PEBP1 Phosphatidylethanolamine-binding protein 1, Felis catus

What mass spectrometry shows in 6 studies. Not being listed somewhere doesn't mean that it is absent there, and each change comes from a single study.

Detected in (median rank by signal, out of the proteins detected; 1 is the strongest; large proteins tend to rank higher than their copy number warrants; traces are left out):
  skeletal muscle; rank 29 of 2100 (1 study)
  oocytes; rank 76 of 3200 (1 study)
  brain; rank 74 of 1300 (1 study)
  heart; rank 59 of 530 (1 study)
  connective tissue; rank 160 of 1800 (1 study)
  renal medulla; rank 240 of 2400 (1 study)
  adipose tissue; rank 100 of 350 (1 study)
  renal cortex; rank 290 of 2600 (1 study)
  blood serum; rank 910 of 1600 (1 study)